## Mus musculus Casp8 – Caspase-8

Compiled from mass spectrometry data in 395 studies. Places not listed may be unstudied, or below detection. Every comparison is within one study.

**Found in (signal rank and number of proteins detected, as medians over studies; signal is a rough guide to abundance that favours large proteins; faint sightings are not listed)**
• cytotoxic T cells	rank 520 of 6600 (5 studies, 470 to 740)
• induced regulatory T cells	rank 430 of 3800 (1 study)
• activated CD4+ T cells	rank 490 of 4600 (2 studies, 480 to 510)
• liver sinusoidal endothelial cells	rank 660 of 6500 (1 study)
• AML cells	rank 660 of 5600 (1 study)
• spleen T cells	rank 520 of 3300 (1 study)
• natural killer cells	rank 620 of 4600 (1 study)
• lung adenocarcinoma cells	rank 690 of 5500 (1 study)
• CD4+ T cells	rank 760 of 6100 (9 studies, middle half 690 to 1000)
• B16 cells	rank 730 of 5600 (1 study)
• T-cell blasts	rank 660 of 4100 (1 study)
• γδT17 cells	rank 820 of 6100 (1 study)
• lymph node T cells	rank 900 of 7000 (1 study)
• bone marrow inflammatory monocytes	rank 900 of 6700 (1 study)
• lung tumor	rank 820 of 5500 (1 study)
• spinal cord macrophages	rank 1000 of 8400 (1 study)
• cultured microglia	rank 980 of 7000 (1 study)
• liver endothelial cells	rank 750 of 4100 (1 study)
• MIN6 cells	rank 1100 of 8300 (1 study)
• CD8+ T cells	rank 960 of 6500 (15 studies, middle half 580 to 1200)
• T cells	rank 850 of 5100 (4 studies, 650 to 1100)
• Th2 cells	rank 1000 of 7200 (2 studies, 700 to 1300)
• podocytes	rank 1000 of 7400 (1 study)
• iKras PDAC cells	rank 870 of 5100 (1 study)
• preosteoclasts	rank 910 of 5600 (1 study)
• naive CD4+ T cells	rank 720 of 3500 (4 studies, 220 to 900)
• blood progenitor cells	rank 1100 of 8300 (1 study)
• activated splenocytes	rank 910 of 5000 (1 study)
• osteoclasts	rank 780 of 3400 (1 study)
• intestine	rank 1200 of 7600 (3 studies, 780 to 1800)
• skin fibroblasts	rank 1000 of 5400 (1 study)
• macrophages	rank 1100 of 5500 (2 studies, 900 to 1200)
• CLU177 cells	rank 930 of 4100 (1 study)
• LLC cells	rank 1100 of 5500 (1 study)
• RIL-175 cells	rank 640 of 1900 (1 study)
• B16-F10 cells	rank 1300 of 7400 (1 study)
• activated B cells	rank 1400 of 7800 (2 studies, 900 to 1800)
• B cells	rank 1200 of 6000 (3 studies, 1200 to 2000)
• ileum	rank 960 of 3800 (2 studies, 880 to 1000)
• naive CD8+ T cells	rank 1100 of 4700 (2 studies, 880 to 1300)
• bone marrow-derived macrophages	rank 1100 of 5100 (11 studies, middle half 900 to 1400)
• mast cells	rank 1300 of 6600 (1 study)
• MutuDC cells	rank 1300 of 6400 (1 study)
• proximal colon	rank 1300 of 5900 (1 study)
• peritoneal macrophages	rank 1400 of 6800 (1 study)
• bone marrow-derived dendritic cells (Mus musculus with Murine coronavirus)	rank 830 of 2600 (1 study)
• colonic mucus	rank 640 of 1500 (1 study)
• distal colon	rank 1300 of 6000 (1 study)
• splenic red pulp macrophages	rank 1300 of 6400 (1 study)
• peritoneal exudate cells	rank 1100 of 4700 (1 study)
• J774A.1 cells	rank 1300 of 5900 (1 study)
• thymus	rank 1500 of 7800 (3 studies, 1100 to 1600)
• N9 microglia	rank 1400 of 6300 (1 study)
• bone marrow-derived dendritic cells	rank 910 of 2900 (2 studies, 850 to 980)
• marginal zone B cells	rank 1200 of 4900 (1 study)
• splenic marginal zone B cells	rank 1200 of 4900 (1 study)
• glomeruli	rank 1700 of 9700 (1 study)
• bEnd.3 cells	rank 1300 of 5300 (2 studies, 1100 to 1400)
• microglia	rank 1400 of 6100 (8 studies, middle half 1200 to 1500)
• lung fibroblasts	rank 1500 of 7100 (1 study)
• renal proximal tubule cells	rank 810 of 2000 (1 study)
• Hoxb8 progenitor cells	rank 1200 of 4800 (1 study)
• peritoneal mast cells	rank 1300 of 4700 (1 study)
• pancreatic cancer organoids	rank 1300 of 5100 (1 study)
• fetal liver HSPCs	rank 1100 of 3800 (1 study)
• splenic CD4+ T cells	rank 760 of 1700 (1 study)
• Ba/F3 cells	rank 1300 of 4900 (3 studies, 1300 to 1400)
• spleen B cells	rank 1400 of 5900 (2 studies, 1400 to 1500)
• bone marrow pro/pre-B cells	rank 1200 of 4200 (1 study)
• bone marrow monocytes	rank 1200 of 4100 (1 study)
• AML12 cells	rank 1200 of 4100 (3 studies, 1200 to 1300)
• MH22a cells	rank 1500 of 6300 (1 study)
• E0771 cells	rank 1500 of 6000 (1 study)
• bone marrow neutrophils	rank 1200 of 3700 (4 studies, 170 to 1500)
• alveolar macrophages	rank 1300 of 4000 (1 study)
• immortalized bone marrow-derived macrophages	rank 1300 of 4400 (5 studies, 1200 to 1400)
• colon epithelium (Mus musculus with Citrobacter rodentium)	rank 1600 of 6300 (1 study)
• small intestine	rank 1600 of 6000 (2 studies, 1400 to 1800)
• small cell lung cancer cells	rank 1500 of 5700 (1 study)
• Hoxb8-derived macrophages	rank 1300 of 4300 (1 study)
• cecum	rank 1300 of 4200 (1 study)
• blood myeloid cells	rank 1600 of 6000 (1 study)
• Hepa 1-6 cells	rank 1600 of 6100 (2 studies, 1300 to 1900)
• BMA3.1A7 cells	rank 1600 of 5500 (1 study)
• spleen	rank 1700 of 6300 (12 studies, middle half 1300 to 2000)
• jejunum	rank 1600 of 5400 (3 studies, 1100 to 2700)
• monocytic MDSCs	rank 920 of 1900 (1 study)
• pericytes	rank 1500 of 5000 (1 study)
• lineage-negative bone marrow cells	rank 1400 of 4000 (1 study)
• mammary tumor cells	rank 1100 of 2700 (1 study)
• activated T cells	rank 1000 of 2300 (1 study)
• hematopoietic progenitor cells	rank 1800 of 6600 (1 study)
• intestinal organoids	rank 1500 of 4600 (3 studies, 1400 to 1800)
• BV-2 cells	rank 1700 of 6100 (4 studies, 1300 to 2100)
• cancer-associated fibroblasts	rank 1600 of 5500 (1 study)
• intestinal epithelial cells	rank 1900 of 7300 (1 study)
• pancreatic cancer cells	rank 1900 of 7100 (1 study)
• reticulocytes	rank 1100 of 2500 (1 study)
• Hoxb8-derived neutrophils	rank 1400 of 3900 (1 study)
• pre-B cells	rank 1300 of 3000 (2 studies, 1100 to 1400)
• colon epithelial cells	rank 1600 of 4700 (5 studies, 640 to 1700)
• cortical astrocytes	rank 1900 of 6500 (1 study)
• RAW264.7 cells	rank 1700 of 5300 (3 studies, 1500 to 2800)
• leukemia stem cells	rank 1900 of 6100 (2 studies, 1300 to 2400)
• large intestine	rank 2100 of 7300 (1 study)
• Th17 cells	rank 1700 of 4600 (2 studies, 920 to 2400)
• glomerular endothelial cells	rank 1500 of 4000 (1 study)
• IMG microglial cells	rank 2200 of 7700 (2 studies, 2100 to 2200)
• Hoxb8-FL cells	rank 1300 of 2600 (1 study)
• hepatocytes	rank 2100 of 7600 (3 studies, 1700 to 4900)
• gonadal white adipocytes	rank 2200 of 7600 (1 study)
• small intestine epithelium	rank 1600 of 4200 (2 studies)
• visceral adipose tissue	rank 2000 of 6300 (2 studies, 1900 to 2000)
• colon	rank 1500 of 3400 (11 studies, middle half 1200 to 1600)
• gastric epithelial cells	rank 1700 of 4400 (1 study)
• colon (Mus musculus with Citrobacter rodentium)	rank 1700 of 4700 (1 study)
• preMegE bone marrow progenitors	rank 1600 of 4200 (1 study)
• lung neutrophils	rank 1600 of 4000 (2 studies, 1400 to 1800)
• mIMCD-3 cells	rank 1800 of 5100 (2 studies, 1500 to 2100)
• bone marrow	rank 1700 of 4400 (4 studies, 1500 to 2000)
• NIH-3T3 cells	rank 2000 of 5700 (5 studies, 1500 to 3100)
• Paneth cells	rank 1800 of 4600 (1 study)
• forebrain	rank 2300 of 7600 (1 study)
• embryonic fibroblasts	rank 2100 of 6400 (20 studies, middle half 1700 to 2600)
• immortalized macrophages	rank 1900 of 4900 (1 study)
• synovial fluid	rank 1200 of 2000 (1 study)
• muscle	rank 1600 of 3500 (1 study)
• hepatoma cells	rank 2500 of 8600 (1 study)
• tenocytes	rank 2100 of 6200 (1 study)
• epididymal white adipose tissue	rank 2000 of 5500 (4 studies, 1200 to 2400)
• lung tumor-derived cells	rank 1200 of 1800 (1 study)
• liver	rank 2000 of 5300 (69 studies, middle half 1700 to 2500)
• cecal submucosal edema	rank 1300 of 2100 (1 study)
• subcutaneous adipose tissue	rank 2200 of 6200 (2 studies, 2200 to 2300)
• Paneth cells (Mus musculus with Salmonella enterica)	rank 1900 of 4600 (1 study)
• cortical thymic epithelial cells	rank 1500 of 2900 (1 study)
• blood basophils	rank 1700 of 3700 (1 study)
• preCFU-E bone marrow progenitors	rank 1900 of 4400 (1 study)
• diaphragm	rank 2300 of 6100 (1 study)
• reprogrammed hepatocytes	rank 1800 of 3800 (1 study)
• glomerulus	rank 2300 of 6100 (3 studies, 2300 to 3100)
• lung	rank 2300 of 5700 (18 studies, middle half 2000 to 2600)
• gonadal adipose tissue	rank 2500 of 6400 (1 study)
• kidney	rank 2400 of 5800 (18 studies, middle half 2200 to 3000)
• paw skin	rank 2700 of 6900 (2 studies, 2300 to 3100)
• MPC3 cells	rank 1600 of 2500 (1 study)
• primary hepatocytes	rank 2300 of 4900 (2 studies, 2000 to 2500)
• C2C12 cells	rank 2500 of 6100 (2 studies, 2400 to 2600)
• 3T3-L1 adipocytes	rank 1800 of 3000 (1 study)
• primary myoblasts	rank 2500 of 6000 (1 study)
• muscle stem cells	rank 2700 of 6900 (1 study)
• fibroblasts	rank 2600 of 6400 (2 studies, 2200 to 3100)
• subcutaneous white adipose tissue	rank 2600 of 6100 (3 studies, 2400 to 3800)
• adipose tissue	rank 2700 of 6500 (1 study)
• calvarial osteoblasts	rank 2400 of 4800 (1 study)
• LM3 cells	rank 2700 of 5800 (1 study)
• sciatic nerve	rank 3000 of 7000 (3 studies, 2300 to 4500)
• stomach	rank 3200 of 7700 (3 studies, 2200 to 3400)
• liver-recruited macrophages	rank 2500 of 4600 (1 study)
• NSC-34 cells	rank 3000 of 6300 (1 study)
• kidney medullary cells	rank 2400 of 4200 (1 study)
• intestinal crypts	rank 2300 of 3800 (2 studies)
• ovary	rank 3200 of 6900 (2 studies, 3000 to 3300)
• cortical GFP-negative cells	rank 2400 of 3900 (2 studies, 2000 to 2700)
• kidney tubules	rank 3000 of 6100 (2 studies, 2800 to 3100)
• late 2-cell embryo	rank 2800 of 5200 (2 studies, 2200 to 3400)
• pancreas	rank 3300 of 7400 (2 studies, 2900 to 3800)
• brown adipose tissue	rank 3100 of 6000 (4 studies, 1900 to 3600)
• MEF cells	rank 2800 of 5100 (1 study)
• cardiac outflow tract	rank 3100 of 6200 (1 study)
• pancreatic islets	rank 3500 of 7200 (4 studies, 3100 to 4500)
• kidney glomerulus	rank 4000 of 8800 (1 study)
• heart	rank 3400 of 6200 (4 studies, 1600 to 4300)
• forearm bone	rank 3500 of 6400 (1 study)
• aorta	rank 3100 of 4800 (1 study)
• MII oocytes	rank 3200 of 5200 (2 studies, 2900 to 3600)
• femur	rank 3500 of 6200 (1 study)
• skeletal muscle	rank 3600 of 6500 (3 studies, 3100 to 3900)
• brain	rank 4600 of 11000 (1 study)
• somites	rank 4000 of 7800 (1 study)
• ML-1 cells	rank 3900 of 7000 (1 study)
• pelvis	rank 3600 of 6100 (1 study)
• posterior presomitic mesoderm	rank 4200 of 7400 (1 study)
• anterior presomitic mesoderm	rank 4300 of 7500 (1 study)
• testis	rank 4500 of 8400 (3 studies, 3800 to 5400)
• pancreatic epithelial cells	rank 3800 of 5400 (1 study)
• brain endothelial cells	rank 4200 of 6400 (2 studies, 3700 to 4700)
• embryo head	rank 4600 of 7400 (1 study)
• thoracic aorta	rank 5100 of 7900 (1 study)
• hippocampus	rank 4700 of 6800 (1 study)
• mammary xenograft tumor (Homo sapiens with Mus musculus)	rank 5500 of 8100 (1 study)

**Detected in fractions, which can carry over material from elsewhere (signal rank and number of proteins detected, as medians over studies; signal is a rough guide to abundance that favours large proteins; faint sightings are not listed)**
• bone marrow, cytoplasm	rank 700 of 7300 (1 study)
• pancreas, extracellular matrix-enriched fraction	rank 350 of 1200 (1 study)
• T-cell blasts, T-cell immunological synaptosomes	rank 570 of 3300 (1 study)
• induced regulatory T cells, cell surface	rank 700 of 2400 (1 study)
• iKras PDAC cells, RNA-bound proteins (OOPS interface)	rank 780 of 2600 (1 study)
• gonadal white adipocytes, culture medium	rank 1400 of 6900 (1 study)
• liver, cytoplasm	rank 1400 of 6600 (1 study)
• T-cell blasts, exosomes	rank 1000 of 3500 (1 study)
• primary myoblasts, cytoplasm	rank 1100 of 3800 (1 study)
• bone marrow, membranes	rank 1800 of 8900 (1 study)
• bone marrow neutrophils, neutrophil extracellular traps	rank 1300 of 4600 (1 study)
• small intestinal epithelial cells, cytosol	rank 1500 of 4900 (1 study)
• brain microvessels, microvascular fragments	rank 2300 of 9100 (1 study)

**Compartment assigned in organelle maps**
• cytoplasm	liver

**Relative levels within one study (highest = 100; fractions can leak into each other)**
• glomerular endothelial cells 100, mesangial cells 22, podocytes 10
• liver 100, kidney 72, brain 22
• spleen 100, thymus 98, lung 86
• cultured microglia 100, microglia 47, BV-2 cells 45
• liver 100, kidney 91, brain 27
• small intestine 100, large intestine 95, spleen 87, bone marrow 85, down to stomach 48
• paw skin 100, sciatic nerve 73, dorsal root ganglion 15
• fractions of 4T1 cells: large extracellular vesicles 100, motile vesicles 67, blebbisomes 62, small extracellular vesicles 55, down to 2800 g pellet 46

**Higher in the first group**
• TLR9 ligand added vs none, in wild-type B cells stimulated with anti-IgM and anti-CD40, in splenic CD23+ B cells from mice, purified and stimulated in vitro: 1.8-fold (n=4)
• TLR9 ligand added vs none, in Rock1 knockout B cells stimulated with anti-IgM and anti-CD40, in splenic CD23+ B cells from mice, purified and stimulated in vitro: 1.8-fold (n=4)
• 4 weeks vs 1 week of age, in brain of C57BL/6J mice: 4.2-fold (n=9)
• high-fat diet vs normal chow diet, in interscapular brown adipose tissue of mice: 1.3-fold (n=4)
• Citrobacter rodentium infection (14 days) vs uninfected, in epithelial Dhps-deleted mice, in isolated colonic epithelial cells of mice: 5.8-fold (n=3)
• Lsd1 knockout vs wild type, in mouse CCE embryonic stem cells: 1.4-fold (n=4)
• 4 weeks high-fat diet then 4 weeks chow vs 8 weeks regular chow, in epididymal visceral white adipose tissue of mice: 1.6-fold (n=5)
• 96 h vs 0 h, in mouse embryonic stem cell-derived gastruloids: quantified only in 96 h (n=3)
• 120 h vs 0 h, in mouse embryonic stem cell-derived gastruloids: quantified only in 120 h (n=3)
• heterozygous Chchd10 mutant knock-in vs wild type, in heart tissue of mice: 1.4-fold (n=4)
• Pam3CSK4 priming then transfected Kdo2-lipid A vs untreated, in immortalized bone-marrow-derived macrophages from mice: 1.5-fold (n=3)
• alcohol-containing diet vs pair-fed control diet, in laser-microdissected villi of the ileum of adult C57BL mice: 2.7-fold (n=7)
• ethanol vs untreated, in wild-type cells, in mouse kidney medullary (KM) cells: 2.1-fold (n=3)
• high-fat diet, L-NAME and chronic hypoxia vs standard chow diet, in left ventricle of adult mice: 1.7-fold (n=5)
• Neisseria OMVs (50 µg/mL, 24 h) vs PBS, in mouse macrophages in culture: 2-fold (n=3)
• LPS vs untreated, in ROSA control knockout cells, in RAW264.7-Dox-Cas9 mouse macrophage cells with Cas9 induced by doxycycline: 1.9-fold (n=3)
• high-fat diet, L-NAME and chronic hypoxia vs standard chow diet, in right ventricle of adult mice: 1.7-fold (n=4)
• chronic hypoxia added to high-fat diet and L-NAME vs high-fat diet and L-NAME alone, in right ventricle of adult mice: 1.5-fold (n=5)
• imiquimod with vehicle gel vs vehicle gel only, in back skin of adult mice: 1.8-fold (n=6)
• 4 weeks vs 1 week of age, in spleen of C57BL/6J mice: 1.5-fold (n=10)
• NHWD870 (4 mg/kg, 3 weeks) vs untreated, in testis of six-week-old male C57 mice: 1.4-fold (n=3)

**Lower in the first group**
• activated vs naive, in primary B cells from mouse lymph nodes: 1.6-fold (n=3)
• anti-IgM + anti-CD40 (40 h) vs naive, in B cells purified from lymph nodes of adult C57BL/6 mice: 1.6-fold (n=3)
• anti-IgM + anti-CD40 + IL-4 (40 h) vs naive, in B cells purified from lymph nodes of adult C57BL/6 mice: 1.7-fold (n=3)
• anti-IgM + IL-4 (40 h) vs naive, in B cells purified from lymph nodes of adult C57BL/6 mice: 1.8-fold (n=3)
• Compound 27 Elovl1 inhibitor (7 days) vs vehicle, in membrane fraction of bone marrow cells from INR leukemic mice co-cultured with bone marrow endothelial cells: 1.5-fold (n=3)
• CD3/CD28 activation for 24 h vs non-stimulated, empty vector, in primary CD4+ T cells from mice transduced with an empty vector: 1.6-fold (n=4)
• CD3/CD28 stimulation for 48 h vs not stimulated, Foxk1 knockout, in CD8+ T cells from wild-type mice: 1.8-fold (n=4)
• wild-type C. rodentium-attached cells (6 dpi) vs uninfected, in EpCAM+ colonic epithelial cells sorted from distal colon of C57BL/6 mice: 1.6-fold (n=3)
• CRM12 C. rodentium-attached cells (6 dpi) vs uninfected, in EpCAM+ colonic epithelial cells sorted from distal colon of C57BL/6 mice: 1.8-fold (n=3)
• C. rodentium-attached vs non-attached cells, CRM12 infection at 6 dpi, in EpCAM+ colonic epithelial cells sorted from distal colon of C57BL/6 mice: 1.9-fold (n=3)
• CYLD-deficient vs wild-type, day 4 of reprogramming, in mouse embryonic fibroblasts and early iPSC colonies during reprogramming with Yamanaka factors: 1.8-fold (n=3)
• 48 h of epiblast-like cell induction vs untreated, in mouse embryonic stem cells (E14TG2a) differentiated towards epiblast-like cells: 2-fold (n=4)
• wild-type LSD1 rescue vs Lsd1 knockout, in mouse CCE embryonic stem cells: 1.4-fold (n=4)
• catalytic-mutant LSD1 (A540E/K662A) rescue vs Lsd1 knockout, in mouse CCE embryonic stem cells: 1.4-fold (n=4)
• hypoxia (10% O2) 24 h vs normoxia, in mouse HL-1 cardiomyocyte cells: 5-fold (n=3)
• Apc/Smad4 intestinal cancer cachexia vs wild-type littermates, females, in liver of C57BL/6N-background mice: 1.4-fold (n=2)
• Apc/Smad4 intestinal cancer cachexia vs wild-type littermates, males, in liver of C57BL/6N-background mice: 1.4-fold (n=2)
• SEKI melanoma xenograft cachexia vs tumour-free controls, females, in liver of BALB/c nude mice: 1.3-fold (n=2)
• SEKI melanoma xenograft cachexia vs tumour-free controls, males, in liver of BALB/c nude mice: 1.3-fold (n=2)
• long-acting glucagon analogue vs vehicle, chow diet, in liver of mice: 1.6-fold (n=4)
• osmotic stress (sucrose 450 mosm/L, 24 h) vs control medium, both Bpgm knockdown, in mouse embryonic fibroblast (MEF) cells: 2.6-fold (n=5)
• APP NL-G-F knock-in vs wild type, 12 months old, in CD11b-positive microglia isolated from cerebrum of mice: 1.7-fold (n=3)
• 24 h activation with anti-CD3/CD28 vs resting, young mice, in naive CD4+ T cells purified from spleens of mice: 1.8-fold (n=3)

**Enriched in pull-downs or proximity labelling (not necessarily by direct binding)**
• 10 µM sterculic acid vs vehicle, no LPS, in streptavidin pull-downs of biotin-tetrazine clicked proteins from mouse DC2.4 dendritic cells: 2.2-fold (n=3)
• 10 µM sterculic acid vs vehicle, both after 100 ng/mL LPS for 24 h, in streptavidin pull-downs of biotin-tetrazine clicked proteins from mouse DC2.4 dendritic cells: 2.8-fold (n=3)

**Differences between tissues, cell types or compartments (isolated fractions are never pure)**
• MoVes vs large EVs, in extracellular vesicles from mouse 4T1 breast cancer cells: 1.7-fold lower (n=3)
• villi vs crypts, both pair-fed, in Mus musculus: 2.5-fold higher (n=7)
• kidney vs brain, in Mus musculus: 3.3-fold higher (n=2)
• liver vs brain, in Mus musculus: 4.6-fold higher (n=2)
• liver vs brain, in Mus musculus: 3.7-fold higher (n=2)
• lung vs kidney, in Mus musculus: quantified only in lung (n=3)
• lung vs liver, ZT10, in Mus musculus nuclear extract: 1.6-fold lower (n=3)
• mesangial cells vs endothelial cells, in Mus musculus: 4.4-fold lower (n=5)
• podocytes vs endothelial cells, in Mus musculus: 10-fold lower (n=5)
• TIS vs parental cell lysate, in Mus musculus T-cell blasts: 1.5-fold higher (n=3)
• exosomes vs parental cell lysate, in Mus musculus T-cell blasts: 5-fold lower (n=3)

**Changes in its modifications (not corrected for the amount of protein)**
• S188 phosphorylation (O89110): dexamethasone vs untreated, both unstimulated, in mouse 3T3-L1 adipocytes differentiated in culture: 1.6-fold lower (n=4)
• S188 phosphorylation (O89110): Fgfr2 lacking exon 18 vs full-length Fgfr2, in mouse NMuMG mammary epithelial cells stably expressing the indicated construct: 1.5-fold lower (n=4)
• S213 phosphorylation (O89110): 450 mOsm/l medium vs 350 mOsm/l control, both at 37 °C, in quiescent primary lung fibroblasts from mice, grown to confluence in culture: 1.4-fold lower (n=2)
• S219 phosphorylation (O89110): TNF vs untreated, both insulin-stimulated, in mouse 3T3-L1 adipocytes differentiated in culture: 2.4-fold higher (n=4)
• S221 phosphorylation (O89110): dexamethasone vs untreated, both unstimulated, in mouse 3T3-L1 adipocytes differentiated in culture: 3.1-fold lower (n=4)
• Y237 phosphotyrosine (O89110): Fgfr2 lacking exon 18 vs full-length Fgfr2, in mouse NMuMG mammary epithelial cells stably expressing the indicated construct: 2.1-fold lower (n=3)